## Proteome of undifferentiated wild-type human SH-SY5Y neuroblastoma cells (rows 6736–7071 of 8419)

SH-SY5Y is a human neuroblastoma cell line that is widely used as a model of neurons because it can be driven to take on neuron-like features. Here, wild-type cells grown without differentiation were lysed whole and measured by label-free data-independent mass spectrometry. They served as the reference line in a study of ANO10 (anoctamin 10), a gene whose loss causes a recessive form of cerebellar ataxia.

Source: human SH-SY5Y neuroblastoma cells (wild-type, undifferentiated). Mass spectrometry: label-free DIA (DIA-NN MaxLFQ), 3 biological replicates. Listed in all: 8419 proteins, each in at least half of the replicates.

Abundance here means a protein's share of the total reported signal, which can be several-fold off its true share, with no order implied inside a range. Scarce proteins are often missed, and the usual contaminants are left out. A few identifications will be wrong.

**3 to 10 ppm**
AADAT
ABCA2
ABCC10
ACTR6
ADCY3
ADD2
ADGRL1
ADNP2
AGPAT4
AGTPBP1
AIRIM
AKAP5
AKIRIN2
ALDH3B1
ANKRD11
ANKRD27
ANO8
AP5M1
ARHGAP11A
ARHGAP23
ARL4C
ATAD2B
ATG2A
ATP5PF
ATP6V1G2
BAG4
BAZ2B
BBS4
BCAM
BCL2L13
BEND3
BICD1
BIRC5
BLZF1
BMERB1
BRCA1
BRPF3
BTBD1
BTD
C19orf12
C1orf43
CADM1
CARNMT1
CASD1
CASP4
CASTOR1
CCDC14
CCDC80
CCDC82
CCDC90B
CCDC91
CDC37L1
CDCA2
CDK8
CENPI
CEP128
CEP135
CEP76
CERS1
CHD9
CHST12
CLCA2
CNNM1
CNNM4
CNOT6
CNOT6L
CNOT7
CNPY4
COL6A3
COMMD3
COMMD8
COX6B1
CRBN
CRYAB
CRYBG3
CTH
CXADR
CYB5R4
CYP4V2
DACT1
DACT3
DCAF16
DDX60
DENND5B
DGLUCY
DHDDS
DLC1
DMAC2L
DMWD
DMXL1
DMXL2
DNAJB5
DNAJC25
DNALI1
DOLK
DOLPP1
DUSP4
E2F3
EEIG2
ELF2
ELN
EMSY
ERCC5
ESCO2
ESPL1
EXT1
F8A1
FAAP100
FAM161A
FANCB
FBXL16
FBXL3
FBXO21
FBXO42
FGD1
FGF1
FGF5
FOSL2
FOXP4
GALNT11
GAN
GARRE1
GAS2
GBA2
GK
GLI2
GPATCH2L
GRK5
GTF2IRD1
GTSF1
GUCY1A2
H1-2
HAND2
HCFC2
HEXIM2
HMGN3
HPS1
IFT80
IKBKE
IL13RA1
IMMP2L
ING5
IPMK
IQCB1
IQSEC2
ITFG1
ITPKC
JUN
KANSL3
KAT14
KAT6A
KBTBD7
KDM6A
KIAA0513
KIF20B
KLHL12
KMT2C
KMT2D
L1RE1
LAPTM4B
LGALSL
LIPE
LIPT2
LRRC8B
LYRM1
LZTS2
MACIR
MAN2A2
MAP3K11
MAPK11
MAPKAPK5
MAPKBP1
MBTD1
MCM10
MOCOS
MON1B
MPP2
MRFAP1
MRPL12
MRTFA
MSL2
MTERF1
MTMR4
MYO9A
NABP1
NADSYN1
NAT9
NATD1
NCOA3
NCOA4
NDST1
NDUFAF8
NECTIN3
NEK6
NFU1
NIN
NKAPD1
NPAT
NRP2
NUDT18
NUP42
NUS1
ODF2
PABIR2
PASK
PAXIP1
PCGF2
PCNT
PCNX3
PGAP6
PGPEP1
PHACTR2
PHF20L1
PIAS1
PIP4P2
PLCL2
PLEKHA8
PLEKHF1
PLXND1
POLE4
POLK
POMT2
PPP1R35
PRDM10
PRDM15
PRMT6
PROS1
PRPF40B
PUS3
RAB11FIP2
RALGAPA1
RAPGEF2
RBL2
RBMS3
REC8
RERE
RFX2
RGPD5
RHOC
RIMOC1
RNASEH2C
RNF138
RPP40
RYBP
SAPCD2
SBF2
SCAI
SCAP
SDHAF1
SECISBP2L
SEMA4B
SERAC1
SETD6
SGO2
SH3BP2
SLC26A2
SLC2A6
SLC35A3
SLC39A6
SLC49A4
SLCO3A1
SLITRK5
SMPD2
SNAP47
SNTB1
SNX14
SORL1
SOS2
SOX9
SP110
SPICE1
SREK1IP1
ST7
STK33
STMN2
TAF8
TARBP1
TBC1D20
TBC1D25
TBKBP1
TBL1X
TCEA2
TCEAL7
TFAP4
THEM4
TIGD5
TIMM17A
TLE5
TMEM259
TMEM67
TMUB2
TNFAIP2
TNKS
TNRC18
TNRC6C
TRAF3IP1
TRIM36
TRIM37
TRIM41
TRIM47
TRIM68
TRIT1
TRPM7
TTC31
TYK2
UBASH3A
UBE2E2
UBXN2B
UGCG
USP22
USP30
USP33
UVSSA
UXT
VASN
VPS13B
VPS13D
WWOX
WWTR1
ZBTB38
ZBTB7B
ZBTB9
ZC4H2
ZDHHC6
ZDHHC7
ZMIZ1
ZNF143
ZNF292
ZNF460
ZNF511
ZNF581
ZNF655
ZNF740
ZNF773
ZNF865
ZNHIT1